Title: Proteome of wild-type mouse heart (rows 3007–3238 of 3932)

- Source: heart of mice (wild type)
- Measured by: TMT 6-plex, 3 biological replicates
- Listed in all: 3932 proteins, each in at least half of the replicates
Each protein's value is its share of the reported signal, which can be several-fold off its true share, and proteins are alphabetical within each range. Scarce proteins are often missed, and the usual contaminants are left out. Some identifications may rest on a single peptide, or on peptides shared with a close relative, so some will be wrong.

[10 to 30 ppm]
- 0610012G03Rik RIKEN cDNA 0610012G03 gene
- Aars2 Alanine--tRNA ligase, mitochondrial
- Abcc4 ATP-binding cassette sub-family C member 4
- Acbd3 Acyl-Coenzyme A binding domain containing 3, isoform CRA_b
- Acsl4 Long-chain-fatty-acid--CoA ligase 4
- Adam8 Disintegrin and metalloproteinase domain-containing protein 8
- Adcy6 Adenylate cyclase type 6
- Adprs ADP-ribosylhydrolase ARH3
- Akap8 A-kinase anchor protein 8
- Akap9 A-kinase anchor protein 9
- Akna Microtubule organization protein AKNA
- Akt1s1 Proline-rich AKT1 substrate 1
- Angel2 Protein angel homolog 2
- Ankmy2 Ankyrin repeat and MYND domain-containing protein 2
- Anks1 Ankyrin repeat and SAM domain containing 1
- Apba3 Amyloid-beta A4 precursor protein-binding family A member 3
- Arfip1 Arfaptin-1
- Atp13a1 Endoplasmic reticulum transmembrane helix translocase
- Babam1 BRISC and BRCA1-A complex member 1
- Bag5 BAG family molecular chaperone regulator 5
- Bin1 Bin1 protein
- Bms1 BMS1 homolog, ribosome assembly protein (Yeast)
- Brox BRO1 domain-containing protein BROX
- Cars2 Probable cysteine--tRNA ligase, mitochondrial
- Cav2 Caveolin-2
- Cblb E3 ubiquitin-protein ligase CBL-B
- Ccdc146 Coiled-coil domain-containing protein 146
- Ccdc88c Protein Daple
- Cd2ap CD2-associated protein
- Cd55 Complement decay-accelerating factor, GPI-anchored
- Cdc40 Pre-mRNA-processing factor 17
- Cdc42bpb Serine/threonine-protein kinase MRCK beta
- Cdkn1b Cyclin-dependent kinase inhibitor 1B
- Cep63 Centrosomal protein of 63 kDa
- Chkb Choline/ethanolamine kinase
- Cisd2 CDGSH iron-sulfur domain-containing protein 2
- Commd2 COMM domain-containing protein 2
- Comtd1 Catechol O-methyltransferase domain-containing protein 1
- Copg2 Coatomer subunit gamma-2
- Coro2b Coronin-2B
- Cpsf3 Cleavage and polyadenylation specificity factor subunit 3
- Creg1 Protein CREG1
- Csk Tyrosine-protein kinase CSK
- Ctps2 CTP synthase 2
- Cyp11b2 Cytochrome P450 11B2, mitochondrial
- Cyth1 Cytohesin-1
- Dlgap4 Disks large-associated protein 4
- Dmxl2 DmX-like protein 2
- Dnajc4 DnaJ (Hsp40) homolog, subfamily C, member 4
- Dnajc7 DnaJ homolog subfamily C member 7
- Dsc2 Desmocollin-2
- Efl1 Elongation factor-like GTPase 1
- Eif4e3 Eukaryotic translation initiation factor 4E type 3
- Ephb4 Ephrin type-B receptor 4
- Epn1 Epsin-1
- Erlec1 Endoplasmic reticulum lectin 1
- Etl4 Enhancer trap locus 4
- Exoc5 Exocyst complex component 5
- Fam185a Protein FAM185A
- Fmo5 Flavin-containing monooxygenase 5
- Fndc3b Fibronectin type III domain-containing protein 3B
- Fv1 Friend virus susceptibility protein 1
- Fyb2 FYN-binding protein 2
- Gabarapl2 Gamma-aminobutyric acid receptor-associated protein-like 2
- Galns N-acetylgalactosamine-6-sulfatase
- Gbp7 Guanylate-binding protein 7
- Gclc Glutamate--cysteine ligase catalytic subunit
- Gga1 ADP-ribosylation factor-binding protein GGA1
- Gigyf2 GRB10-interacting GYF protein 2
- Gnb3 Guanine nucleotide-binding protein G(I)/G(S)/G(T) subunit beta-3
- Golgb1 Golgi autoantigen, golgin subfamily b, macrogolgin 1
- Gopc Golgi-associated PDZ and coiled-coil motif-containing protein
- Gpld1 Glycosylphosphatidylinositol specific phospholipase D1
- Gramd4 GRAM domain-containing protein 4
- Grcc10 Protein C10
- Gtpbp1 GTP-binding protein 1
- Habp4 Intracellular hyaluronan-binding protein 4
- Hbb-bh1 Hemoglobin subunit beta-H1
- Hdgfl2 Hepatoma-derived growth factor-related protein 2
- Higd1a HIG1 domain family member 1A, mitochondrial
- Hikeshi Protein Hikeshi
- Hip1 Huntingtin-interacting protein 1
- Homer3 Homer protein homolog 3
- Hspa12a Heat shock 70 kDa protein 12A
- Hypk Huntingtin-interacting protein K
- Idi1 Isopentenyl-diphosphate Delta-isomerase 1
- Ifi211 Interferon-activable protein 211
- Ighg3 Immunoglobulin heavy constant gamma 3
- Ik Protein Red
- Itch E3 ubiquitin-protein ligase Itchy
- Jam2 Junctional adhesion molecule B
- Kifbp KIF-binding protein
- Klc3 Kinesin light chain 3
- Lamtor5 Ragulator complex protein LAMTOR5
- Laptm4a Lysosomal-associated transmembrane protein 4A
- Lipt1 Lipoyl amidotransferase LIPT1, mitochondrial
- Lipt2 Octanoyl-[acyl-carrier-protein]:protein N-octanoyltransferase LIPT2, mitochondrial
- Lpcat3 Lysophospholipid acyltransferase 5
- Lpgat1 Acyl-CoA:lysophosphatidylglycerol acyltransferase 1
- Lsm4 LSM4 homolog, U6 small nuclear RNA associated (S. cerevisiae), isoform CRA_b
- Ltbp4 Latent-transforming growth factor beta-binding protein 4
- Manba Beta-mannosidase
- Map1b Microtubule-associated protein 1B
- Map1s Microtubule-associated protein 1S
- Map4k4 Mitogen-activated protein kinase kinase kinase kinase 4
- Mast2 Microtubule-associated serine/threonine-protein kinase 2
- Mcc Mutated in colorectal cancers
- Mcrip2 MAPK regulated corepressor interacting protein 2
- Mettl9 Protein-L-histidine N-pros-methyltransferase
- Mrm2 rRNA methyltransferase 2, mitochondrial
- Mrpl32 Large ribosomal subunit protein bL32m
- Mrpl52 Large ribosomal subunit protein mL52
- Mrpl55 Large ribosomal subunit protein mL55
- Mrps18b Small ribosomal subunit protein mS40
- Mt2 Metallothionein-2
- Mta2 Metastasis-associated protein MTA2
- Mtif3 Translation initiation factor IF-3, mitochondrial
- Mxi1 Max interacting protein 1, isoform CRA_b
- Myo6 Unconventional myosin-VI
- Myom3 Myomesin-3
- Naaa N-acylethanolamine-hydrolyzing acid amidase
- Nags N-acetylglutamate synthase, mitochondrial
- Ncbp2 Nuclear cap-binding protein subunit 2
- Nexn Nexilin
- Nfic Nuclear factor 1 C-type
- Nkiras2 NF-kappa-B inhibitor-interacting Ras-like protein 2
- Nras GTPase NRas
- Nrbp1 Nuclear receptor-binding protein
- Nt5m 5'(3')-deoxyribonucleotidase, mitochondrial
- Ntpcr Cancer-related nucleoside-triphosphatase homolog
- Nudt14 Uridine diphosphate glucose pyrophosphatase NUDT14
- Nup205 Nucleoporin 205
- Ocrl Inositol polyphosphate 5-phosphatase OCRL
- Odr4 Protein odr-4 homolog
- Osgepl1 tRNA N6-adenosine threonylcarbamoyltransferase, mitochondrial
- Otud4 OTU domain-containing protein 4
- Paqr9 Membrane progesterone receptor epsilon
- Parp4 Protein mono-ADP-ribosyltransferase PARP4
- Pck2 Phosphoenolpyruvate carboxykinase
- Pdp2 [Pyruvate dehydrogenase [acetyl-transferring]]-phosphatase 2, mitochondrial
- Pds5b Sister chromatid cohesion protein PDS5 homolog B
- Pepd Xaa-Pro dipeptidase
- Pex3 Peroxisomal biogenesis factor 3
- Pla2g12a Group XIIA secretory phospholipase A2
- Plaat3 Phospholipase A and acyltransferase 3
- Plcb4 Phosphoinositide phospholipase C
- Pnkd MCG114807, isoform CRA_c
- Pon1 Serum paraoxonase/arylesterase 1
- Ppm1k Protein phosphatase Mn(2+)-dependent 1K
- Ppp1r11 Protein phosphatase 1 regulatory subunit 11
- Ppp6r1 Serine/threonine-protein phosphatase 6 regulatory subunit 1
- Prune2 Protein prune homolog 2
- Psmd10 26S proteasome non-ATPase regulatory subunit 10
- Ptp4a2 Protein tyrosine phosphatase type IVA 2
- Ptpn3 Tyrosine-protein phosphatase non-receptor type 3
- Pxmp2 Peroxisomal membrane protein 2
- Pygl Glycogen phosphorylase, liver form
- Q3UPC7 Uncharacterized protein KIAA0825 homolog
- Rbbp6 E3 ubiquitin-protein ligase RBBP6
- Rbfox2 RNA binding protein fox-1 homolog 2
- Rbpms2 RNA-binding protein with multiple splicing 2
- Rcn1 Reticulocalbin-1
- Rhob Rho-related GTP-binding protein RhoB
- Rnf123 E3 ubiquitin-protein ligase RNF123
- Rnf14 E3 ubiquitin-protein ligase RNF14
- Rps6kb2 Ribosomal protein S6 kinase beta-2
- Rrm2b Ribonucleoside-diphosphate reductase subunit M2 B
- Sacs Sacsin
- Samd4a Protein Smaug homolog 1
- Schip1 Schwannomin-interacting protein 1
- Sec11a Signal peptidase complex catalytic subunit SEC11
- Sec24b Sec24-related gene family, member B (S. cerevisiae)
- Selenof Selenoprotein F
- Sephs1 Selenide, water dikinase 1
- Sephs2 Selenide, water dikinase 2
- Serpina1a Alpha-1-antitrypsin 1-1
- Serpinb1a Leukocyte elastase inhibitor A
- Sestd1 SEC14 domain and spectrin repeat-containing protein 1
- Sfrp1 Secreted frizzled-related protein 1
- Shank3 SH3 and multiple ankyrin repeat domains protein 3
- Shprh E3 ubiquitin-protein ligase SHPRH
- Slc25a29 Mitochondrial basic amino acids transporter
- Slc25a35 Solute carrier family 25 member 35
- Smdt1 Essential MCU regulator, mitochondrial
- Smim8 Small integral membrane protein 8
- Smpdl3a Cyclic GMP-AMP phosphodiesterase SMPDL3A
- Snap91 Clathrin coat assembly protein AP180
- Snf8 Vacuolar-sorting protein SNF8
- Snrpd1 Small nuclear ribonucleoprotein Sm D1
- Snx27 Sorting nexin-27
- Sod3 Extracellular superoxide dismutase [Cu-Zn]
- Sparc SPARC
- Spcs2 Signal peptidase complex subunit 2
- Spryd7 SPRY domain-containing protein 7
- Srsf11 Serine/arginine-rich-splicing factor 11
- Ssrp1 FACT complex subunit SSRP1
- Stard10 START domain-containing protein 10
- Stau2 Double-stranded RNA-binding protein Staufen homolog 2
- Steap4 Metalloreductase STEAP4
- Stxbp6 Syntaxin-binding protein 6
- Sugp2 SURP and G-patch domain-containing protein 2
- Supt4h1a Transcription elongation factor SPT4-A
- Syne2 Nesprin-2
- Synj2bp Synaptojanin-2-binding protein
- Tbce Tubulin-specific chaperone E
- Tes Testin
- Tgfb1i1 Transforming growth factor beta-1-induced transcript 1 protein
- Thyn1 Thymocyte nuclear protein 1
- Timp3 Metalloproteinase inhibitor 3
- Tmem53 Transmembrane protein 53
- Tmem63b Mechanosensitive cation channel TMEM63B
- Tomm7 Mitochondrial import receptor subunit TOM7 homolog
- Tor1aip1 Torsin-1A-interacting protein 1
- Tpmt Thiopurine S-methyltransferase
- Tra2a Transformer-2 protein homolog alpha
- Trappc8 Trafficking protein particle complex 8
- Trip11 Thyroid hormone receptor interactor 11
- Tsn Translin
- Ube2z Ubiquitin-conjugating enzyme E2 Z
- Ubl5 Ubiquitin-like protein 5
- Ubqln4 Ubiquilin-4
- Urb2 URB2 ribosome biogenesis 2 homolog (S. cerevisiae)
- Usp39 Ubiquitin carboxyl-terminal hydrolase 39
- Vps26b Vacuolar protein sorting-associated protein 26B
- Vps4b Vacuolar protein sorting-associated protein 4B
- Vti1b Vesicle transport through interaction with t-SNAREs homolog 1B
- Wnk2 Serine/threonine-protein kinase WNK2
- Xpo7 Exportin-7
- Yes1 Tyrosine-protein kinase Yes
- Ythdc1 YTH domain-containing protein 1
- Zfr Zinc finger RNA-binding protein
- Znf22 Zinc finger protein 22